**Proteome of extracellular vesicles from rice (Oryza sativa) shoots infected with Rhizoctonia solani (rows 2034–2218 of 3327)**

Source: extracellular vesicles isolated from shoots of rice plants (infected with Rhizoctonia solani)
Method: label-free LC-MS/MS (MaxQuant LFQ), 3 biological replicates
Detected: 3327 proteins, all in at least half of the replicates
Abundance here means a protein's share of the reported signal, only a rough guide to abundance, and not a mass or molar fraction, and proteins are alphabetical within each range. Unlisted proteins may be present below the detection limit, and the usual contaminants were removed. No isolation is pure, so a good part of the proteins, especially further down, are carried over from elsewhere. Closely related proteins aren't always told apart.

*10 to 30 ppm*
Protein argonaute 1A (AGO1A)
Probable allantoinase (ALN)
Beta-glucosidase 28 (BGLU28)
Serine/threonine-protein phosphatase BSL1 homolog (BSL1)
Eukaryotic translation initiation factor 4C (eif-1a-OF2)
Probable glutathione S-transferase GSTU6 (GSTU6)
IAA-amino acid hydrolase ILR1-like 7 (ILL7)
Plant intracellular Ras-group-related LRR protein 1 (IRL1)
Os06g0158000 protein (KMK0024M20.27)
Laccase-7 (LAC7)
non-specific serine/threonine protein kinase (LOC_Os03g03570)
Aconitate hydratase (LOC_Os03g04410)
Os03g0210400 protein (LOC_Os03g11200)
Imidazole glycerol phosphate synthase hisHF (LOC_Os03g15120)
Malonyl CoA-acyl carrier protein transacylase containing protein, expressed (LOC_Os03g18590)
non-specific serine/threonine protein kinase (LOC_Os03g24930)
Expressed protein (LOC_Os03g25440)
40S ribosomal protein S6 (LOC_Os03g27260)
RING-type E3 ubiquitin transferase (LOC_Os03g31400)
HAD-superfamily hydrolase, subfamily IA, variant 3 containing protein, expressed (LOC_Os03g36750)
Membrane-associated zinc metalloprotease family protein, expressed (LOC_Os03g38230)
Inositol-1-monophosphatase (LOC_Os03g39000)
peptidylprolyl isomerase (LOC_Os03g50080)
25.3 kDa vesicle transport protein, putative, expressed (LOC_Os03g57760)
Nicotinate phosphoribosyltransferase (LOC_Os03g62110)
Os10g0190000 protein (LOC_Os10g11260)
Mevalonate kinase (LOC_Os10g18220)
Leucine-rich repeat transmembrane protein kinase, putative, expressed (LOC_Os10g25090)
Os10g0460900 protein (LOC_Os10g32300)
Adaptin ear-binding coat-associated protein 2, putative, expressed (LOC_Os10g33630)
Cytochrome P450 84A1, putative, expressed (LOC_Os10g36848)
Os10g0512700 protein (LOC_Os10g36870)
glutathione transferase (LOC_Os10g38140)
Glutathione S-transferase (LOC_Os10g38780)
Leucine Rich Repeat family protein, expressed (LOC_Os10g38800)
Macrophage migration inhibitory factor family protein, expressed (LOC_Os11g01600)
Expressed protein (LOC_Os11g03380)
Small ribosomal subunit protein uS7c (LOC_Os11g29190)
KE2 family protein, expressed (LOC_Os11g36050)
Barwin, putative, expressed (LOC_Os11g37950)
Os11g0629200 protein (LOC_Os11g41130)
glutathione transferase (LOC_Os12g10730)
Aspartyl aminopeptidase, putative, expressed (LOC_Os12g13390)
Os12g0420200 protein (LOC_Os12g23180)
Os12g0428000 protein (LOC_Os12g24020)
Os12g0482700 protein (LOC_Os12g29760)
Os12g0569500 protein (LOC_Os12g38170)
non-specific serine/threonine protein kinase (LOC_Os12g38610)
Os12g0583900 protein (LOC_Os12g39420)
Expressed protein (LOC_Os12g40010)
pyridoxal kinase (LOC_Os12g40830)
Protein mago nashi homolog 2 (MAGO2/MAGO1)
Probable monogalactosyldiacylglycerol synthase 1, chloroplastic (MGD1)
Protein MOR1 (MOR1)
Mitogen-activated protein kinase 1 (MPK1)
ABC transporter C family member 13 (mrp8)
NAD(P)H-quinone oxidoreductase subunit H, chloroplastic (ndhH)
Os01g0144000 protein (Os01g0144000)
glutamine--tRNA ligase (Os01g0185200)
Os01g0195400 protein (Os01g0195400)
Os01g0236000 protein (Os01g0236000)
Os01g0242600 protein (Os01g0242600)
Os01g0314300 protein (Os01g0314300)
Os01g0512100 protein (Os01g0512100)
Alpha-galactosidase (Os01g0518500)
Os01g0560200 protein (Os01g0560200)
Os01g0566900 protein (Os01g0566900)
Os01g0598600 protein (Os01g0598600)
Os01g0620100 protein (Os01g0620100)
RuvB-like helicase (Os01g0837500)
Os01g0889800 protein (Os01g0889800)
Os01g0895600 protein (Os01g0895600)
Os01g0898300 protein (Os01g0898300)
Os01g0916200 protein (Os01g0916200)
Os01g0940700 protein (Os01g0940700)
UDP-D-apiose/UDP-D-xylose synthase (Os01g0969100)
Os02g0102400 protein (Os02g0102400)
Os02g0110400 protein (Os02g0110400)
Histone deacetylase complex subunit SAP18 (Os02g0122000)
Os02g0128600 protein (Os02g0128600)
signal peptidase I (Os02g0267000)
Uridine kinase (Os02g0273000)
protein-serine/threonine phosphatase (Os02g0281000)
glutathione transferase (Os02g0564000)
Os02g0575500 protein (Os02g0575500)
Receptor kinase-like protein Xa21 (Os02g0615800)
Os02g0638300 protein (Os02g0638300)
Os02g0643500 protein (Os02g0643500)
Os02g0664100 protein (Os02g0664100)
Pyruvate dehydrogenase E1 component subunit alpha-1, mitochondrial (Os02g0739600)
Os02g0761200 protein (Os02g0761200)
1-aminocyclopropane-1-carboxylate oxidase 1 (Os02g0771600)
Os02g0802400 protein (Os02g0802400)
Os02g0826500 protein (Os02g0826500)
Probable protein BRICK1 (Os02g0829900)
Peroxidase (Os02g0833900)
Os03g0222600 protein (Os03g0222600)
Os03g0265666 protein (Os03g0265666)
Elongation factor 1-delta 2 (Os03g0406200)
Os03g0626200 protein (Os03g0626200)
Os03g0765800 protein (Os03g0765800)
Os03g0857500 protein (Os03g0857500)
Probable aldo-keto reductase 1 (Os04g0337500)
Os04g0340300 protein (Os04g0340300)
Os04g0459900 protein (Os04g0459900)
Os04g0505000 protein (Os04g0505000)
Os04g0601400 protein (Os04g0601400)
Os04g0611267 protein (Os04g0611267)
UDP-N-acetylglucosamine diphosphorylase (Os04g0613700)
Os04g0614700 protein (Os04g0614700)
Os04g0639300 protein (Os04g0639300)
Os04g0663700 protein (Os04g0663700)
Os04g0678200 protein (Os04g0678200)
Os04g0682100 protein (Os04g0682100)
Os05g0100800 protein (Os05g0100800)
Os05g0122600 protein (Os05g0122600)
Os05g0149800 protein (Os05g0149800)
U1 small nuclear ribonucleoprotein A (Os05g0154800)
Os05g0162200 protein (Os05g0162200)
Os05g0171200 protein (Os05g0171200)
Os05g0303000 protein (Os05g0303000)
Ferrochelatase-2, chloroplastic (Os05g0361200)
Os05g0395000 protein (Os05g0395000)
Os05g0437300 protein (Os05g0437300)
Os05g0456300 protein (Os05g0456300)
Exocyst subunit Exo70 family protein (Os05g0473500)
Os05g0542900 protein (Os05g0542900)
3-deoxy-manno-octulosonate cytidylyltransferase (Os05g0561500)
Eukaryotic translation initiation factor 3 subunit D (Os05g0566500)
Os05g0566900 protein (Os05g0566900)
Eukaryotic translation initiation factor 5B (Os05g0592600)
non-specific serine/threonine protein kinase (Os05g0593800)
Os06g0183800 protein (Os06g0183800)
Glutathione peroxidase (Os06g0185900)
Alpha-mannosidase (Os06g0245700)
Os06g0286351 protein (Os06g0286351)
Selenoprotein O (Os06g0320700)
Os06g0584200 protein (Os06g0584200)
glucan endo-1,3-beta-D-glucosidase (Os06g0607000)
Os06g0623300 protein (Os06g0623300)
Os06g0679800 protein (Os06g0679800)
Os07g0211900 protein (Os07g0211900)
Os07g0516200 protein (Os07g0516200)
Os07g0520400 protein (Os07g0520400)
Eukaryotic translation initiation factor 4G (Os07g0555200)
Os07g0565700 protein (Os07g0565700)
Os07g0604500 protein (Os07g0604500)
Small ribosomal subunit protein uS2 (Os07g0616600)
Os07g0647400 protein (Os07g0647400)
Alpha-galactosidase (Os07g0679300)
Lon protease homolog, mitochondrial (Os07g0689300)
Nucleolin 1 (Os08g0192900)
Os08g0200500 protein (Os08g0200500)
Eukaryotic translation initiation factor 3 subunit I (Os08g0308100)
Enoyl-[acyl-carrier-protein] reductase [NADH] 1, chloroplastic (Os08g0327400)
Os08g0342400 protein (Os08g0342400)
Mitochondrial pyruvate carrier (Os08g0344300)
D-3-phosphoglycerate dehydrogenase (Os08g0447000)
Protein transport protein SEC23 (Os08g0474700)
Os08g0487800 protein (Os08g0487800)
S-acyltransferase (Os08g0556400)
Os09g0266600 protein (Os09g0266600)
Os09g0297100 protein (Os09g0297100)
cysteine desulfurase (Os09g0338400)
Os09g0339000 protein (Os09g0339000)
leucine--tRNA ligase (Os09g0378300)
Os09g0441400 protein (Os09g0441400)
Os09g0509300 protein (Os09g0509300)
Signal peptidase complex subunit 3 (Os09g0556000)
Os09g0556200 protein (Os09g0556200)
Alanine aminotransferase 2 (Os10g0390500)
Os10g0481400 protein (Os10g0481400)
Electron transfer flavoprotein-ubiquinone oxidoreductase, mitochondrial (Os10g0516300)
Os11g0256050 protein (Os11g0256050)
Os11g0587500 protein (Os11g0587500)
Isocitrate dehydrogenase [NADP] (OsICDH)
OSJNBa0036E02.28 protein (OSJNBa0036E02.28)
OSJNBa0042L16.6 protein (OSJNBa0042L16.6)
DnaJ protein P58IPK homolog B (P58B/P58A)
Peroxidase (prx3)
Ribosomal protein L3 (RPL3B)
Large ribosomal subunit protein uL18z (RPL5A)
24-methylenesterol C-methyltransferase 2 (Smt2-1)
Signal recognition particle 14 kDa protein (SRP14)
Soluble starch synthase 2-2, chloroplastic/amyloplastic (SSII-2)